**Protein abundance in untreated human Panc-1 pancreatic cancer cells (rows 1–266 of 5330)**

Panc-1 is a widely used human pancreatic ductal carcinoma cell line. Whole-cell lysates of untreated cells were measured by label-free data-independent acquisition (SWATH-MS). They serve as the baseline for a paclitaxel time course.

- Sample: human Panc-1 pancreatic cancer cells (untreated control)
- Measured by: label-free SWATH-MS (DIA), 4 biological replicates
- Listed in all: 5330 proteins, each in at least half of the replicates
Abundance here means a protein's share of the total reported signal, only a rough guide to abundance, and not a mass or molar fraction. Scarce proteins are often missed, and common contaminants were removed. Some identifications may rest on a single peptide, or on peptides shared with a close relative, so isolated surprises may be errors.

1. ACTB Actin, cytoplasmic 1 [P60709] — 2.7%
2. VIM Vimentin [P08670] — 2%
3. EEF1A1 Elongation factor 1-alpha 1 [P68104] — 1.9%
4. H4C1 Histone H4 [P62805] — 1.5%
5. H2AC4 Histone H2A type 1-B/E [P04908] — 1.5%
6. HSP90AB1 Heat shock protein HSP 90-beta [P08238] — 1.4%
7. TUBA1B Tubulin alpha-1B chain [P68363] — 1.2%
8. KRT8 Keratin, type II cytoskeletal 8 [P05787] — 1.2%
9. KRT19 Keratin, type I cytoskeletal 19 [P08727] — 1.1%
10. KRT18 Keratin, type I cytoskeletal 18 [P05783] — 1.1%
11. HSPA8 Heat shock cognate 71 kDa protein [P11142] — 1%
12. TUBB4B Tubulin beta-4B chain [P68371] — 0.86%
13. GAPDH Glyceraldehyde-3-phosphate dehydrogenase [P04406] — 0.86%
14. MIF Macrophage migration inhibitory factor [P14174] — 0.68%
15. H3-3A Histone H3.3 [P84243] — 0.67%
16. ACTN1 Alpha-actinin-1 [P12814] — 0.66%
17. LDHA L-lactate dehydrogenase A chain [P00338] — 0.64%
18. ENO1 Alpha-enolase [P06733] — 0.6%
19. TUBB Tubulin beta chain [P07437] — 0.57%
20. ANXA2 Annexin A2 [P07355] — 0.55%
21. CFL1 Cofilin-1 [P23528] — 0.54%
22. PFN1 Profilin-1 [P07737] — 0.52%
23. PPIA Peptidyl-prolyl cis-trans isomerase A [P62937] — 0.49%
24. HSPA1A Heat shock 70 kDa protein 1A [P0DMV8] — 0.47%
25. NME2 Nucleoside diphosphate kinase B [P22392] — 0.47%
26. EIF4A1 Eukaryotic initiation factor 4A-I [P60842] — 0.44%
27. PKM Pyruvate kinase PKM [P14618] — 0.43%
28. H2BC11 Histone H2B type 1-J [P06899] — 0.42%
29. HSPA9 Stress-70 protein, mitochondrial [P38646] — 0.41%
30. ATP5F1A ATP synthase F(1) complex subunit alpha, mitochondrial [P25705] — 0.41%
31. HNRNPA2B1 Heterogeneous nuclear ribonucleoproteins A2/B1 [P22626] — 0.37%
32. EEF2 Elongation factor 2 [P13639] — 0.36%
33. ANXA5 Annexin A5 [P08758] — 0.34%
34. RAN GTP-binding nuclear protein Ran [P62826] — 0.34%
35. PRDX1 Peroxiredoxin-1 [Q06830] — 0.33%
36. LGALS1 Galectin-1 [P09382] — 0.33%
37. HSPD1 60 kDa heat shock protein, mitochondrial [P10809] — 0.32%
38. EEF1G Elongation factor 1-gamma [P26641] — 0.31%
39. H2BC12 Histone H2B type 1-K [O60814] — 0.31%
40. NPM1 Nucleophosmin [P06748] — 0.3%
41. AHNAK Neuroblast differentiation-associated protein AHNAK [Q09666] — 0.3%
42. YWHAZ 14-3-3 protein zeta/delta [P63104] — 0.29%
43. TUBB2B Tubulin beta-2B chain [Q9BVA1] — 0.29%
44. LDHB L-lactate dehydrogenase B chain [P07195] — 0.28%
45. RPSA Small ribosomal subunit protein uS2 [P08865] — 0.28%
46. VDAC2 Non-selective voltage-gated ion channel VDAC2 [P45880] — 0.28%
47. NCL Nucleolin [P19338] — 0.28%
48. MDH2 Malate dehydrogenase, mitochondrial [P40926] — 0.27%
49. RDX Radixin [P35241] — 0.27%
50. HNRNPC Heterogeneous nuclear ribonucleoproteins C1/C2 [P07910] — 0.26%
51. RPL18 Large ribosomal subunit protein eL18 [Q07020] — 0.26%
52. ATP5F1B ATP synthase F(1) complex subunit beta, mitochondrial [P06576] — 0.25%
53. CLIC1 Chloride intracellular channel protein 1 [O00299] — 0.25%
54. H1-5 Histone H1.5 [P16401] — 0.25%
55. TPI1 Triosephosphate isomerase [P60174] — 0.25%
56. ALDOA Fructose-bisphosphate aldolase A [P04075] — 0.25%
57. HSPE1 10 kDa heat shock protein, mitochondrial [P61604] — 0.25%
58. ACTA2 Actin, aortic smooth muscle [P62736] — 0.24%
59. PRDX3 Thioredoxin-dependent peroxide reductase, mitochondrial [P30048] — 0.24%
60. HNRNPK Heterogeneous nuclear ribonucleoprotein K [P61978] — 0.24%
61. TUBA8 Tubulin alpha-8 chain [Q9NY65] — 0.24%
62. YWHAB 14-3-3 protein beta/alpha [P31946] — 0.23%
63. EEF1D Elongation factor 1-delta [P29692] — 0.23%
64. ECH1 Delta(3,5)-Delta(2,4)-dienoyl-CoA isomerase, mitochondrial [Q13011] — 0.23%
65. RPL30 Large ribosomal subunit protein eL30 [P62888] — 0.23%
66. HSP90AB4P Putative heat shock protein HSP 90-beta 4 [Q58FF6] — 0.23%
67. EFTUD2 116 kDa U5 small nuclear ribonucleoprotein component [Q15029] — 0.22%
68. RPS9 Small ribosomal subunit protein uS4 [P46781] — 0.22%
69. RPS16 Small ribosomal subunit protein uS9 [P62249] — 0.22%
70. GSTP1 Glutathione S-transferase P [P09211] — 0.22%
71. RACK1 Small ribosomal subunit protein RACK1 [P63244] — 0.21%
72. RPS27A Ubiquitin-ribosomal protein eS31 fusion protein [P62979] — 0.21%
73. SLC25A6 ADP/ATP translocase 3 [P12236] — 0.21%
74. RPLP2 Large ribosomal subunit protein P2 [P05387] — 0.2%
75. ACTBL2 Beta-actin-like protein 2 [Q562R1] — 0.2%
76. ACTN4 Alpha-actinin-4 [O43707] — 0.2%
77. RPL6 Large ribosomal subunit protein eL6 [Q02878] — 0.2%
78. RPS25 Small ribosomal subunit protein eS25 [P62851] — 0.2%
79. RPLP0 Large ribosomal subunit protein uL10 [P05388] — 0.19%
80. LMNA Prelamin-A/C [P02545] — 0.19%
81. RPS3 Small ribosomal subunit protein uS3 [P23396] — 0.19%
82. RPL7 Large ribosomal subunit protein uL30 [P18124] — 0.19%
83. PGAM1 Phosphoglycerate mutase 1 [P18669] — 0.19%
84. S100A6 Protein S100-A6 [P06703] — 0.19%
85. RPS6 Small ribosomal subunit protein eS6 [P62753] — 0.19%
86. RPS28 Small ribosomal subunit protein eS28 [P62857] — 0.18%
87. PRELP Prolargin [P51888] — 0.18%
88. MYH9 Myosin-9 [P35579] — 0.18%
89. EEF1B2 Elongation factor 1-beta [P24534] — 0.18%
90. RPS8 Small ribosomal subunit protein eS8 [P62241] — 0.18%
91. HSP90B1 Endoplasmin [P14625] — 0.18%
92. CCT3 T-complex protein 1 subunit gamma [P49368] — 0.17%
93. RPS15A Small ribosomal subunit protein uS8 [P62244] — 0.17%
94. HNRNPU Heterogeneous nuclear ribonucleoprotein U [Q00839] — 0.17%
95. AHCY Adenosylhomocysteinase [P23526] — 0.17%
96. CCT2 T-complex protein 1 subunit beta [P78371] — 0.17%
97. PTGES3 Prostaglandin E synthase 3 [Q15185] — 0.17%
98. RPL27 Large ribosomal subunit protein eL27 [P61353] — 0.17%
99. CCT8 T-complex protein 1 subunit theta [P50990] — 0.17%
100. DDX17 Probable ATP-dependent RNA helicase DDX17 [Q92841] — 0.17%
101. H2AC11 Histone H2A type 1 [P0C0S8] — 0.17%
102. RPL27A Large ribosomal subunit protein uL15 [P46776] — 0.17%
103. RPS2 Small ribosomal subunit protein uS5 [P15880] — 0.17%
104. CCT4 T-complex protein 1 subunit delta [P50991] — 0.17%
105. EIF5A Eukaryotic translation initiation factor 5A-1 [P63241] — 0.17%
106. CALR Calreticulin [P27797] — 0.16%
107. RPL4 Large ribosomal subunit protein uL4 [P36578] — 0.16%
108. SLC25A5 ADP/ATP translocase 2 [P05141] — 0.16%
109. RPL14 Large ribosomal subunit protein eL14 [P50914] — 0.16%
110. H1-4 Histone H1.4 [P10412] — 0.15%
111. RTN4 Reticulon-4 [Q9NQC3] — 0.15%
112. RNH1 Ribonuclease inhibitor [P13489] — 0.15%
113. RPS4X Small ribosomal subunit protein eS4, X isoform [P62701] — 0.15%
114. SYNCRIP Heterogeneous nuclear ribonucleoprotein Q [O60506] — 0.15%
115. HSPB1 Heat shock protein beta-1 [P04792] — 0.15%
116. PRDX5 Peroxiredoxin-5, mitochondrial [P30044] — 0.15%
117. VCP Transitional endoplasmic reticulum ATPase [P55072] — 0.15%
118. LRRC59 Leucine-rich repeat-containing protein 59 [Q96AG4] — 0.15%
119. RPL13 Large ribosomal subunit protein eL13 [P26373] — 0.14%
120. RPS13 Small ribosomal subunit protein uS15 [P62277] — 0.14%
121. MYL6B Myosin light chain 6B [P14649] — 0.14%
122. MYL6 Myosin light polypeptide 6 [P60660] — 0.14%
123. HSPA5 Endoplasmic reticulum chaperone BiP [P11021] — 0.14%
124. RPL8 Large ribosomal subunit protein uL2 [P62917] — 0.14%
125. RPL3 Large ribosomal subunit protein uL3 [P39023] — 0.14%
126. PDIA6 Protein disulfide-isomerase A6 [Q15084] — 0.14%
127. STIP1 Stress-induced-phosphoprotein 1 [P31948] — 0.14%
128. TAGLN2 Transgelin-2 [P37802] — 0.14%
129. TCP1 T-complex protein 1 subunit alpha [P17987] — 0.14%
130. HSP90AA1 Heat shock protein HSP 90-alpha [P07900] — 0.13%
131. RPS18 Small ribosomal subunit protein uS13 [P62269] — 0.13%
132. RPL22 Large ribosomal subunit protein eL22 [P35268] — 0.13%
133. CAP1 Adenylyl cyclase-associated protein 1 [Q01518] — 0.13%
134. ARF1 ADP-ribosylation factor 1 [P84077] — 0.13%
135. RPL10A Large ribosomal subunit protein uL1 [P62906] — 0.13%
136. MAP4K4 Mitogen-activated protein kinase kinase kinase kinase 4 [O95819] — 0.13%
137. FSCN1 Fascin [Q16658] — 0.13%
138. KPNB1 Importin subunit beta-1 [Q14974] — 0.13%
139. PABPC1 Polyadenylate-binding protein 1 [P11940] — 0.13%
140. PDIA3 Protein disulfide-isomerase A3 [P30101] — 0.13%
141. STMN1 Stathmin [P16949] — 0.13%
142. FASN Fatty acid synthase [P49327] — 0.12%
143. P4HB Protein disulfide-isomerase [P07237] — 0.12%
144. PSAP Prosaposin [P07602] — 0.12%
145. CLTC Clathrin heavy chain 1 [Q00610] — 0.12%
146. RAB7A Ras-related protein Rab-7a [P51149] — 0.12%
147. BIN3 Bridging integrator 3 [Q9NQY0] — 0.12%
148. GSTO1 Glutathione S-transferase omega-1 [P78417] — 0.12%
149. TIMM50 Mitochondrial import inner membrane translocase subunit TIM50 [Q3ZCQ8] — 0.12%
150. RPS5 Small ribosomal subunit protein uS7 [P46782] — 0.11%
151. PGK1 Phosphoglycerate kinase 1 [P00558] — 0.11%
152. LRPPRC Leucine-rich PPR motif-containing protein, mitochondrial [P42704] — 0.11%
153. RPL11 Large ribosomal subunit protein uL5 [P62913] — 0.11%
154. RPL31 Large ribosomal subunit protein eL31 [P62899] — 0.11%
155. RPL23 Large ribosomal subunit protein uL14 [P62829] — 0.11%
156. RPL7A Large ribosomal subunit protein eL8 [P62424] — 0.11%
157. VCL Vinculin [P18206] — 0.11%
158. RPL12 Large ribosomal subunit protein uL11 [P30050] — 0.11%
159. PCBP2 Poly(rC)-binding protein 2 [Q15366] — 0.11%
160. PCBP1 Poly(rC)-binding protein 1 [Q15365] — 0.11%
161. YWHAQ 14-3-3 protein theta [P27348] — 0.11%
162. DDX39B Spliceosome RNA helicase DDX39B [Q13838] — 0.11%
163. RPL26L1 Ribosomal protein uL24-like [Q9UNX3] — 0.11%
164. CANX Calnexin [P27824] — 0.1%
165. UPF2 Regulator of nonsense transcripts 2 [Q9HAU5] — 0.1%
166. RPLP1 Large ribosomal subunit protein P1 [P05386] — 0.1%
167. MYL12B Myosin regulatory light chain 12B [O14950] — 0.1%
168. RPN1 Dolichyl-diphosphooligosaccharide--protein glycosyltransferase subunit 1 [P04843] — 0.1%
169. HNRNPM Heterogeneous nuclear ribonucleoprotein M [P52272] — 0.099%
170. DDX21 Nucleolar RNA helicase 2 [Q9NR30] — 0.098%
171. FLNB Filamin-B [O75369] — 0.097%
172. PARK7 Parkinson disease protein 7 [Q99497] — 0.096%
173. RPS11 Small ribosomal subunit protein uS17 [P62280] — 0.096%
174. RPS14 Small ribosomal subunit protein uS11 [P62263] — 0.095%
175. TALDO1 Transaldolase [P37837] — 0.095%
176. SRSF3 Serine/arginine-rich splicing factor 3 [P84103] — 0.094%
177. RPS7 Small ribosomal subunit protein eS7 [P62081] — 0.093%
178. MDH1 Malate dehydrogenase, cytoplasmic [P40925] — 0.092%
179. XRCC5 X-ray repair cross-complementing protein 5 [P13010] — 0.092%
180. RPS21 Small ribosomal subunit protein eS21 [P63220] — 0.091%
181. DDOST Dolichyl-diphosphooligosaccharide--protein glycosyltransferase 48 kDa subunit [P39656] — 0.091%
182. RPL35 Large ribosomal subunit protein uL29 [P42766] — 0.091%
183. GANAB Neutral alpha-glucosidase AB [Q14697] — 0.091%
184. TUFM Elongation factor Tu, mitochondrial [P49411] — 0.09%
185. HNRNPA1 Heterogeneous nuclear ribonucleoprotein A1 [P09651] — 0.09%
186. RPS3A Small ribosomal subunit protein eS1 [P61247] — 0.09%
187. EIF3A Eukaryotic translation initiation factor 3 subunit A [Q14152] — 0.09%
188. TLN1 Talin-1 [Q9Y490] — 0.089%
189. PHB1 Prohibitin 1 [P35232] — 0.089%
190. EZR Ezrin [P15311] — 0.088%
191. COTL1 Coactosin-like protein [Q14019] — 0.088%
192. FLNA Filamin-A [P21333] — 0.088%
193. DNAJC16 DnaJ homolog subfamily C member 16 [Q9Y2G8] — 0.088%
194. CCT7 T-complex protein 1 subunit eta [Q99832] — 0.087%
195. TOR3A Torsin-3A [Q9H497] — 0.087%
196. RPS19 Small ribosomal subunit protein eS19 [P39019] — 0.087%
197. ERICH5 Glutamate-rich protein 5 [Q6P6B1] — 0.086%
198. SRSF1 Serine/arginine-rich splicing factor 1 [Q07955] — 0.086%
199. CAPZA1 F-actin-capping protein subunit alpha-1 [P52907] — 0.086%
200. RPS12 Small ribosomal subunit protein eS12 [P25398] — 0.086%
201. RPL18A Large ribosomal subunit protein eL20 [Q02543] — 0.085%
202. HNRNPD Heterogeneous nuclear ribonucleoprotein D0 [Q14103] — 0.085%
203. USP17L3 Ubiquitin carboxyl-terminal hydrolase 17-like protein 3 [A6NCW0] — 0.085%
204. ETF1 Eukaryotic peptide chain release factor subunit 1 [P62495] — 0.085%
205. CTPS1 CTP synthase 1 [P17812] — 0.084%
206. VDAC1 Non-selective voltage-gated ion channel VDAC1 [P21796] — 0.084%
207. PPIB Peptidyl-prolyl cis-trans isomerase B [P23284] — 0.084%
208. HNRNPH1 Heterogeneous nuclear ribonucleoprotein H [P31943] — 0.084%
209. PTBP1 Polypyrimidine tract-binding protein 1 [P26599] — 0.082%
210. TUBA1C Tubulin alpha-1C chain [Q9BQE3] — 0.082%
211. IPO7 Importin-7 [O95373] — 0.082%
212. PRPS2 Ribose-phosphate pyrophosphokinase 2 [P11908] — 0.082%
213. RPL36 Large ribosomal subunit protein eL36 [Q9Y3U8] — 0.082%
214. RPS23 Small ribosomal subunit protein uS12 [P62266] — 0.081%
215. PCNA Proliferating cell nuclear antigen [P12004] — 0.081%
216. CYCS Cytochrome c [P99999] — 0.081%
217. FAU Ubiquitin-like FUBI-ribosomal protein eS30 fusion protein [P62861] — 0.08%
218. PHB2 Prohibitin-2 [Q99623] — 0.08%
219. KPNA2 Importin subunit alpha-1 [P52292] — 0.08%
220. XRCC6 X-ray repair cross-complementing protein 6 [P12956] — 0.08%
221. HSPA4 Heat shock 70 kDa protein 4 [P34932] — 0.08%
222. TPM4 Tropomyosin alpha-4 chain [P67936] — 0.08%
223. RPS10 Small ribosomal subunit protein eS10 [P46783] — 0.08%
224. TUBB6 Tubulin beta-6 chain [Q9BUF5] — 0.079%
225. RAB11A Ras-related protein Rab-11A [P62491] — 0.078%
226. GLUD1 Glutamate dehydrogenase 1, mitochondrial [P00367] — 0.078%
227. RPL5 Large ribosomal subunit protein uL18 [P46777] — 0.078%
228. CS Citrate synthase, mitochondrial [O75390] — 0.078%
229. RPL24 Large ribosomal subunit protein eL24 [P83731] — 0.078%
230. DSTN Destrin [P60981] — 0.077%
231. RPS26 Small ribosomal subunit protein eS26 [P62854] — 0.077%
232. UBE2N Ubiquitin-conjugating enzyme E2 N [P61088] — 0.077%
233. NAP1L1 Nucleosome assembly protein 1-like 1 [P55209] — 0.076%
234. RPL15 Large ribosomal subunit protein eL15 [P61313] — 0.076%
235. IMPDH2 Inosine-5'-monophosphate dehydrogenase 2 [P12268] — 0.075%
236. NACA Nascent polypeptide-associated complex subunit alpha, muscle-specific form [E9PAV3] — 0.075%
237. CRIP1 Cysteine-rich protein 1 [P50238] — 0.075%
238. GLRX3 Glutaredoxin-3 [O76003] — 0.075%
239. RPL34 Large ribosomal subunit protein eL34 [P49207] — 0.074%
240. RPL13A Large ribosomal subunit protein uL13 [P40429] — 0.073%
241. SOD1 Superoxide dismutase [Cu-Zn] [P00441] — 0.073%
242. PSMA7 Proteasome subunit alpha type-7 [O14818] — 0.072%
243. ACAT1 Acetyl-CoA acetyltransferase, mitochondrial [P24752] — 0.072%
244. MTHFD1 C-1-tetrahydrofolate synthase, cytoplasmic [P11586] — 0.072%
245. FBL rRNA 2'-O-methyltransferase fibrillarin [P22087] — 0.072%
246. HSD17B10 3-hydroxyacyl-CoA dehydrogenase type-2 [Q99714] — 0.072%
247. ATIC Bifunctional purine biosynthesis protein ATIC [P31939] — 0.072%
248. PRDX6 Peroxiredoxin-6 [P30041] — 0.071%
249. SLC25A3 Solute carrier family 25 member 3 [Q00325] — 0.071%
250. RPL29 Large ribosomal subunit protein eL29 [P47914] — 0.071%
251. ANP32A Acidic leucine-rich nuclear phosphoprotein 32 family member A [P39687] — 0.071%
252. RPL23A Large ribosomal subunit protein uL23 [P62750] — 0.071%
253. GOT2 Aspartate aminotransferase, mitochondrial [P00505] — 0.071%
254. ARPC4 Actin-related protein 2/3 complex subunit 4 [P59998] — 0.07%
255. GDI2 Rab GDP dissociation inhibitor beta [P50395] — 0.069%
256. RAB1B Ras-related protein Rab-1B [Q9H0U4] — 0.069%
257. APRT Adenine phosphoribosyltransferase [P07741] — 0.069%
258. ILF2 Interleukin enhancer-binding factor 2 [Q12905] — 0.069%
259. NONO Non-POU domain-containing octamer-binding protein [Q15233] — 0.068%
260. UBA1 Ubiquitin-like modifier-activating enzyme 1 [P22314] — 0.068%
261. HSPH1 Heat shock protein 105 kDa [Q92598] — 0.068%
262. UGDH UDP-glucose 6-dehydrogenase [O60701] — 0.068%
263. S100A11 Protein S100-A11 [P31949] — 0.068%
264. RPL32 Large ribosomal subunit protein eL32 [P62910] — 0.068%
265. PLEC Plectin [Q15149] — 0.068%
266. CD44 CD44 antigen [P16070] — 0.067%

Vimentin ranks second, alongside the epithelial keratins 8, 18 and 19, reflecting this line's mixed epithelial and mesenchymal character. Cytoskeletal proteins, translation factors, histones, chaperones and glycolytic enzymes such as GAPDH, LDHA, ENO1 and PKM dominate the top, as expected for a cultured cancer cell line.